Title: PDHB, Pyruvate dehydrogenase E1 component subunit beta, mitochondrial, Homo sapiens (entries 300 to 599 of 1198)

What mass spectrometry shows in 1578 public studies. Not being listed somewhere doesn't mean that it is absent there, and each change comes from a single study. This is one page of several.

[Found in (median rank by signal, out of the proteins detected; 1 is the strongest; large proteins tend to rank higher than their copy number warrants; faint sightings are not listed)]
umbilical cord blood: no. 440 of 2200 (1 study)
NT2 cells: no. 740 of 6100 (2 studies, 600 to 880)
MCF10A cells: no. 550 of 3400 (11 studies, middle half 460 to 650)
Flp-In T-REx 293 cells: no. 860 of 8300 (1 study)
tumor pericytes: no. 710 of 5600 (1 study)
OMM2.3 cells: no. 540 of 3300 (1 study)
MOLT-4 cells: no. 710 of 5600 (2 studies, 660 to 750)
testis: no. 590 of 3900 (2 studies, 560 to 620)
osteoblasts: no. 800 of 7100 (1 study)
IMR-90 cells: no. 820 of 7500 (1 study)
small airway: no. 490 of 2600 (1 study)
colon goblet cells: no. 790 of 6800 (1 study)
intrahepatic cholangiocarcinoma cell lines: no. 490 of 2700 (1 study)
SK-N-SH cells (Homo sapiens with Japanese encephalitis virus): no. 540 of 3200 (1 study)
OCI-Ly1 cells: no. 860 of 7900 (1 study)
MFM223 and MDA-MB-231 cells: no. 800 of 6900 (1 study)
ovarian tumor: no. 820 of 7300 (3 studies, 620 to 1100)
MEL202 R625G-DEG cells: no. 860 of 7900 (1 study)
U1 cells (Homo sapiens with Human immunodeficiency virus 1): no. 770 of 6400 (1 study)
SaOS-2 cells: no. 710 of 5400 (2 studies, 530 to 890)
SIG-M5 cells: no. 740 of 5800 (1 study)
ovarian carcinoma: no. 640 of 4400 (1 study)
lung tumor: no. 670 of 4700 (5 studies, 570 to 810)
imBMEP-A cells: no. 580 of 3500 (1 study)
conventional CD4+ T cells: no. 530 of 3000 (1 study)
placenta barrier model: no. 820 of 7000 (1 study)
SK-N-SH cells (Homo sapiens with West Nile virus): no. 550 of 3200 (1 study)
adrenal gland: no. 780 of 6300 (3 studies, 560 to 800)
Huh7 xenograft tumor (Homo sapiens with Mus musculus): no. 650 of 4400 (1 study)
MD55A3 cells: no. 860 of 7700 (1 study)
PEER cells: no. 570 of 3400 (1 study)
BEAS-2B cells: no. 710 of 5100 (2 studies, 470 to 940)
A375 cells: no. 730 of 5500 (15 studies, middle half 520 to 840)
CHLA-266 cells: no. 520 of 2700 (1 study)
Kasumi-1 cells: no. 660 of 4500 (3 studies, 320 to 690)
iPSC-derived cardiomyocyte differentiation culture: no. 660 of 4400 (1 study)
triple-negative breast cancer cells: no. 470 of 2300 (1 study)
SUP-T1 cells: no. 520 of 2700 (2 studies, 490 to 540)
SK-MEL-2 cells: no. 810 of 6600 (1 study)
DKFZ-BT40 cells: no. 750 of 5600 (1 study)
HSC-6 cells: no. 570 of 3200 (1 study)
cholangiocytes: no. 860 of 7500 (1 study)
2102Ep cells: no. 570 of 3200 (1 study)
CD3+ T cells: no. 560 of 3100 (1 study)
A549 cells: no. 790 of 6200 (31 studies, middle half 600 to 1000)
UPMM2 cells: no. 550 of 3000 (1 study)
Patu-T cells: no. 530 of 2800 (1 study)
HUVEC-CS cells: no. 780 of 5900 (1 study)
P12-ICHIKAWA cells: no. 580 of 3300 (1 study)
PeTa cells: no. 610 of 3700 (1 study)
anterior lens capsule: no. 750 of 5500 (1 study)
Ishikawa cells: no. 740 of 5400 (2 studies, 510 to 980)
SKOV3-IP1 cells: no. 810 of 6300 (1 study)
UMRC-2 cells: no. 500 of 2400 (1 study)
PLB-985 cells: no. 780 of 5900 (1 study)
colon mucosa: no. 620 of 3700 (4 studies, 520 to 790)
nasal epithelium ALI culture (Homo sapiens with Severe acute respiratory syndrome coronavirus 2): no. 670 of 4300 (1 study)
iPSC-derived neuronal cells: no. 900 of 7600 (1 study)
U-87 MG cells: no. 740 of 5200 (4 studies, 550 to 900)
iPS cells: no. 600 of 3400 (5 studies, 400 to 820)
urothelial tumor cells: no. 630 of 3700 (1 study)
lentoid bodies: no. 960 of 8700 (1 study)
mature monocyte-derived dendritic cells (Homo sapiens with human herpesvirus 1): no. 630 of 3800 (1 study)
UPMM3 cells: no. 580 of 3200 (1 study)
KARPAS-45 cells: no. 600 of 3400 (1 study)
differentiated neurons: no. 580 of 3200 (1 study)
gastric cancer cell lines: no. 900 of 7500 (1 study)
adipose tissue mast cells: no. 560 of 3000 (1 study)
brain organoids (Homo sapiens with Oropouche virus): no. 750 of 5200 (1 study)
enteroids: no. 820 of 6300 (1 study)
AGS cells: no. 760 of 5300 (3 studies, 570 to 820)
SW48 cells: no. 600 of 3400 (1 study)
COR-L24 cells: no. 960 of 8500 (1 study)
semen: no. 440 of 1800 (1 study)
pericytes: no. 840 of 6500 (1 study)
intestinal organoid monolayers (Homo sapiens with microbial community): no. 830 of 6300 (1 study)
ABC-1 cells: no. 600 of 3300 (1 study)
OCI-AML2 cells: no. 760 of 5200 (2 studies, 520 to 1000)
nasal epithelium ALI culture: no. 680 of 4300 (1 study)
mature monocyte-derived dendritic cells (Homo sapiens with human herpesvirus 2): no. 650 of 3800 (1 study)
Panc-1 cells: no. 770 of 5300 (9 studies, middle half 760 to 880)
SK-HEP-1 cells: no. 630 of 3600 (1 study)
CCRF-CEM cells: no. 630 of 3600 (1 study)
MKL-1 cells (Homo sapiens with Merkel cell polyomavirus): no. 660 of 3900 (1 study)
PC-3 cells: no. 800 of 5800 (10 studies, middle half 500 to 820)
CD34+ hematopoietic stem/progenitor cells: no. 880 of 7000 (1 study)
SK-N-BE(2)-C cells: no. 720 of 4700 (1 study)
LPS141 cells: no. 860 of 6600 (1 study)
SNU-387 cells: no. 840 of 6300 (2 studies, 820 to 860)
U2OS cells: no. 740 of 4800 (20 studies, middle half 630 to 980)
fibroblasts (Homo sapiens with Human betaherpesvirus 5): no. 880 of 6900 (1 study)
MOLT-16 cells: no. 620 of 3400 (1 study)
A673 cells: no. 820 of 5900 (2 studies, 780 to 860)
ReN-derived astrocytes: no. 510 of 2300 (1 study)
NCI-H838 cells: no. 600 of 3100 (1 study)
epithelium overlying fibroblastic foci: no. 540 of 2500 (1 study)
endothelial colony forming cells: no. 980 of 8300 (1 study)
OE19 cells: no. 610 of 3200 (1 study)
JJN-3 cells: no. 990 of 8400 (1 study)
SK-MEL-239 cells: no. 740 of 4700 (1 study)
KG-1a cells: no. 830 of 6000 (1 study)
HEK293T cells (Homo sapiens with Human immunodeficiency virus 1): no. 300 of 800 (1 study)
colorectal adenoma: no. 780 of 5200 (2 studies, 600 to 960)
MIA PaCa-2 cells: no. 770 of 5100 (13 studies, middle half 760 to 1100)
MV4-11 cells: no. 860 of 6300 (6 studies, 730 to 1100)
H1299 cells: no. 920 of 7300 (3 studies, 690 to 1000)
OCI cells: no. 580 of 2900 (1 study)
SU.86.86 cells: no. 960 of 7900 (1 study)
ARPE-19 cells: no. 880 of 6600 (2 studies, 750 to 1000)
Flp-In 293 cells: no. 950 of 7700 (1 study)
liver endothelial cells: no. 1000 of 8400 (1 study)
A375R cells: no. 830 of 5600 (1 study)
trophectoderm stem cells: no. 600 of 3000 (1 study)
BE(2)-C cells: no. 810 of 5400 (2 studies, 640 to 980)
white matter: no. 490 of 2000 (6 studies, 180 to 640)
CD8+ T cells: no. 570 of 2600 (3 studies, 560 to 1200)
SK-OV-3 cells: no. 650 of 3400 (6 studies, 330 to 1400)
PC-3 and PC-3M cells: no. 570 of 2600 (1 study)
subcutaneous adipose tissue: no. 620 of 3100 (4 studies, 320 to 2000)
451Lu cells: no. 700 of 4000 (1 study)
iPSC-derived astrocytes (Homo sapiens with JC polyomavirus): no. 970 of 7600 (1 study)
cortical organoids: no. 780 of 4900 (4 studies, 440 to 970)
prostate cancer cells: no. 750 of 4500 (4 studies, 250 to 1000)
BT-549 cells: no. 860 of 5900 (4 studies, 450 to 1500)
HUVEC: no. 870 of 6000 (7 studies, 410 to 1100)
neural stem cell spheroids: no. 580 of 2600 (1 study)
regulatory T cells: no. 620 of 3100 (1 study)
transplanted colon organoids: no. 770 of 4700 (1 study)
CD8+ CAR-T cells: no. 900 of 6400 (1 study)
placental villi (Homo sapiens with Zika virus): no. 640 of 3200 (1 study)
peripheral blood leukocytes: no. 720 of 4100 (1 study)
neuroepithelial stem cells: no. 640 of 3200 (1 study)
cortical plate: no. 570 of 2600 (1 study)
NCH82 cells: no. 580 of 2600 (1 study)
placenta: no. 450 of 1600 (3 studies, 330 to 580)
SUM159PT cells: no. 850 of 5600 (6 studies, 360 to 1300)
T24 cells: no. 910 of 6400 (2 studies, 710 to 1100)
NBL-S cells: no. 710 of 3900 (1 study)
PNT1A cells: no. 830 of 5300 (1 study)
SK-BR-3 cells: no. 850 of 5600 (3 studies, 520 to 1500)
ileal surface epithelium: no. 370 of 1100 (1 study)
colon: no. 750 of 4300 (9 studies, middle half 680 to 820)
GAMG cells: no. 960 of 7000 (2 studies, 940 to 970)
skin mast cells: no. 620 of 2900 (1 study)
pancreatic islets: no. 780 of 4700 (3 studies, 720 to 1300)
bone marrow mesenchymal stromal cells: no. 800 of 4800 (2 studies, 700 to 900)
MDA-MB-231 cells: no. 740 of 4200 (39 studies, middle half 630 to 920)
iPSC-derived myoblasts: no. 870 of 5700 (1 study)
SKM-1 cells: no. 890 of 6000 (1 study)
SK-N-BE(2) cells: no. 940 of 6600 (2 studies, 910 to 960)
prostate tumor orthograft (Homo sapiens with Mus musculus): no. 630 of 3000 (1 study)
HSB-2 cells: no. 670 of 3300 (1 study)
astrocytes: no. 730 of 4000 (3 studies, 720 to 740)
iPSC-derived retinal pigment epithelium: no. 1000 of 7600 (1 study)
Huh7 cells (Homo sapiens with SARS coronavirus): no. 930 of 6500 (1 study)
breast: no. 600 of 2600 (5 studies, 430 to 790)
lung endothelial cells: no. 1100 of 8500 (1 study)
synovial fibroblasts: no. 740 of 4100 (2 studies, 660 to 830)
cardiac endothelial cells: no. 1100 of 8400 (1 study)
visceral adipose tissue: no. 560 of 2300 (3 studies, 320 to 950)
MUTZ-3 cells: no. 760 of 4200 (1 study)
dermal lymphatic endothelial cells: no. 800 of 4600 (1 study)
thymus: no. 650 of 3100 (1 study)
brain endothelial cells: no. 1100 of 8500 (1 study)
SW620 cells: no. 830 of 5000 (6 studies, 630 to 1100)
blood outgrowth endothelial cells: no. 1100 of 8300 (1 study)
B-ALL cells: no. 500 of 1800 (1 study)
pancreatic stellate cells: no. 600 of 2600 (2 studies, 540 to 660)
THP-1 macrophages (Homo sapiens with Vaccinia virus): no. 1000 of 7200 (1 study)
ALL-SIL cells: no. 670 of 3300 (1 study)
AC16 cells: no. 940 of 6500 (2 studies, 760 to 1100)
H4 neuroglioma cells: no. 690 of 3500 (1 study)
prostate cancer organoids: no. 990 of 7100 (1 study)
H1688 cells: no. 550 of 2200 (1 study)
H4 cells: no. 840 of 5100 (1 study)
brainstem organoids: no. 650 of 3000 (1 study)
mammary xenograft tumor (Homo sapiens with Mus musculus): no. 1100 of 8100 (1 study)
fibroblastic foci: no. 610 of 2700 (1 study)
microglia: no. 1000 of 7200 (1 study)
cultured breast cell line: no. 990 of 6900 (1 study)
dermal fibroblasts: no. 870 of 5300 (10 studies, middle half 720 to 1100)
Ramos cells: no. 800 of 4500 (5 studies, 510 to 1400)
T-ALL cells: no. 820 of 4800 (2 studies, 700 to 940)
BT-474 cells: no. 910 of 5800 (4 studies, 440 to 1100)
keratinocytes: no. 760 of 4100 (6 studies, 470 to 1500)
luminal progenitor cells: no. 910 of 5800 (1 study)
Hs 766T cells: no. 590 of 2400 (2 studies, 480 to 690)
kidney endothelial cells: no. 1100 of 8500 (1 study)
bone marrow: no. 740 of 3800 (2 studies, 670 to 820)
HK-2 cells (Homo sapiens with Severe acute respiratory syndrome coronavirus 2): no. 790 of 4300 (1 study)
SCC13 cells: no. 800 of 4400 (1 study)
iPSC-derived cardioids: no. 820 of 4600 (1 study)
HCT116 cells: no. 860 of 5100 (34 studies, middle half 750 to 1000)
organotypic epidermis: no. 990 of 6700 (1 study)
pancreatic tumor epithelium: no. 680 of 3200 (1 study)
AsPC-1 cells: no. 770 of 4000 (3 studies, 450 to 780)
IMR-32 cells: no. 680 of 3200 (1 study)
THP-1 cells (Homo sapiens with Semliki Forest virus): no. 850 of 4900 (1 study)
BT40 cells: no. 830 of 4600 (1 study)
KBM-7 cells: no. 1100 of 7500 (1 study)
esophagus: no. 710 of 3400 (5 studies, 520 to 1000)
gingival fibroblasts (Homo sapiens with Human alphaherpesvirus 1): no. 880 of 5200 (1 study)
mesangial cells: no. 1000 of 6800 (1 study)
SK-MEL-147 cells: no. 1100 of 8000 (1 study)
skin organoid epidermis: no. 1000 of 7100 (1 study)
RC-K8 cells: no. 1100 of 7800 (1 study)
tonsil: no. 740 of 3600 (2 studies, 730 to 750)
Mono-Mac-6 cells: no. 960 of 6000 (1 study)
OCI-AML5 cells: no. 950 of 5900 (1 study)
U937 cells: no. 910 of 5400 (6 studies, 460 to 1300)
ileum: no. 740 of 3500 (1 study)
SUIT-2 cells: no. 600 of 2300 (2 studies, 580 to 620)
RPTEC/TERT1 cells: no. 720 of 3300 (2 studies, 640 to 810)
monocyte-derived dendritic cells: no. 580 of 2100 (1 study)
thyroid: no. 570 of 2000 (2 studies, 320 to 810)
Panc 10.05 cells: no. 930 of 5500 (1 study)
MM6 cells: no. 970 of 5900 (1 study)
A549 cells (Homo sapiens with Influenza B virus): no. 920 of 5300 (1 study)
oral squamous cell carcinoma: no. 850 of 4600 (1 study)
OECM-1 cells: no. 1000 of 6700 (1 study)
MOLM-13 cells: no. 880 of 4800 (4 studies, 580 to 1200)
SNU-C5 cells (Homo sapiens with Escherichia coli): no. 1200 of 9100 (1 study)
gingival epithelial cells: no. 430 of 1100 (1 study)
RS4;11 cells: no. 970 of 5800 (1 study)
T cells: no. 780 of 3700 (7 studies, 640 to 1400)
ECRF24 cells: no. 730 of 3300 (1 study)
H9 embryonic stem cells: no. 860 of 4600 (1 study)
ascending colon: no. 610 of 2300 (1 study)
esophageal epithelium: no. 640 of 2500 (1 study)
BJ-5ta cells: no. 1000 of 6400 (1 study)
metastatic pancreatic ductal adenocarcinoma tumor: no. 1100 of 7000 (1 study)
HBEC3-KT cells: no. 880 of 4600 (1 study)
skin: no. 760 of 3400 (11 studies, middle half 710 to 990)
RERF-LC-KJ cells: no. 740 of 3300 (1 study)
hepatic stellate cells: no. 1000 of 6400 (1 study)
C3A cells: no. 760 of 3400 (1 study)
lymphoblastoid cells: no. 780 of 3600 (2 studies, 600 to 960)
embryoid bodies: no. 1100 of 7200 (1 study)
OMM2.5 cells: no. 750 of 3400 (1 study)
aortic endothelial cells: no. 1000 of 6100 (2 studies, 950 to 1100)
THP-1 cells: no. 870 of 4400 (18 studies, middle half 720 to 960)
THP-1 cells (Homo sapiens with Mycobacterium marinum): no. 720 of 3100 (1 study)
pancreatic tumor: no. 940 of 5100 (4 studies, 700 to 1600)
monocyte-derived macrophages: no. 820 of 3900 (10 studies, middle half 630 to 990)
SNU-C5 cells: no. 1200 of 8000 (1 study)
pericytes (Homo sapiens with Severe acute respiratory syndrome coronavirus 2): no. 1100 of 6500 (1 study)
colon cancer cells: no. 1000 of 6100 (1 study)
iPSC-derived midbrain progenitor cells: no. 1100 of 6700 (1 study)
HFFF-TERT fibroblasts (Homo sapiens with Vaccinia virus): no. 1100 of 6900 (2 studies, 780 to 1400)
THP-1 macrophages: no. 840 of 4000 (10 studies, middle half 700 to 930)
mitral valve: no. 570 of 1900 (2 studies, 470 to 680)
glioblastoma: no. 780 of 3400 (8 studies, middle half 660 to 870)
nasal mucosa: no. 660 of 2400 (2 studies, 390 to 920)
K562 cells: no. 1000 of 5900 (24 studies, middle half 890 to 1300)
kidney tubular epithelial cells: no. 1300 of 9200 (1 study)
SCC-25 cells: no. 760 of 3300 (1 study)
BLM cells: no. 1200 of 7700 (1 study)
HFFF-TERT fibroblasts: no. 1100 of 6900 (2 studies, 750 to 1500)
liver: no. 920 of 4700 (21 studies, middle half 770 to 1100)
ventricular zone: no. 680 of 2600 (1 study)
small intestine epithelium: no. 400 of 890 (1 study)
exocrine pancreas parenchyma: no. 670 of 2500 (1 study)
HFF-1 cells: no. 920 of 4700 (4 studies, 700 to 1700)
limbal epithelial stem cells: no. 870 of 4100 (1 study)
OVCAR-8 cells: no. 1100 of 6000 (3 studies, 680 to 1300)
A549-ACE2 cells: no. 1000 of 5700 (3 studies, 640 to 1200)
liver microtissues: no. 490 of 1300 (1 study)
RKO cells: no. 1000 of 5600 (8 studies, middle half 950 to 1200)
HEK293T cells (Homo sapiens with Human immunodeficiency virus 2): no. 390 of 820 (1 study)
patient-derived tumoroids: no. 1100 of 6600 (1 study)
HL-60 cells: no. 920 of 4600 (6 studies, 410 to 3000)
NIH:OVCAR-3 cells: no. 960 of 4900 (1 study)
sputum: no. 690 of 2600 (1 study)
AC16 cells (Homo sapiens with Severe acute respiratory syndrome coronavirus 2): no. 900 of 4400 (1 study)
KGN cells: no. 880 of 4100 (3 studies, 820 to 890)
urothelial tumoroids: no. 850 of 3800 (1 study)
umbilical vein endothelial cells: no. 880 of 4100 (6 studies, 600 to 1300)
rectal cancer: no. 870 of 4000 (1 study)
SW1990 cells: no. 1100 of 7000 (1 study)
UM-UC-3 cells: no. 880 of 4100 (2 studies)
SW1710 cells: no. 690 of 2500 (1 study)
pericytes (Homo sapiens with Human immunodeficiency virus 1 with Severe acute respiratory syndrome coronavirus 2): no. 1100 of 6500 (1 study)
SD-1 cells: no. 1000 of 5700 (1 study)
skin fibroblasts: no. 900 of 4300 (8 studies, middle half 730 to 1000)
Caki-2 cells: no. 790 of 3300 (1 study)
breast tumor: no. 840 of 3700 (8 studies, middle half 720 to 900)
peripheral blood mononuclear cells: no. 1100 of 5900 (5 studies, 190 to 2300)
RD cells: no. 1200 of 7700 (2 studies, 910 to 1500)
PL45 cells: no. 690 of 2500 (1 study)
MNT-1 cells: no. 1100 of 5800 (2 studies, 650 to 1500)
NCI-H2030 cells: no. 1000 of 5600 (2 studies, 620 to 1500)
CD8+ T cell clones: no. 740 of 2800 (1 study)
MKN45 cells: no. 690 of 2400 (1 study)
lung adenocarcinoma cells: no. 1000 of 5600 (3 studies, 590 to 3800)
Jurkat cells: no. 1100 of 5600 (19 studies, middle half 980 to 1200)
N/TERT keratinocytes: no. 960 of 4700 (1 study)
coronary artery endothelial cells: no. 880 of 3900 (4 studies, 720 to 1100)
LN-18 cells: no. 670 of 2300 (1 study)
kidney organoids: no. 880 of 3800 (2 studies, 730 to 1000)
adrenal medulla: no. 700 of 2400 (1 study)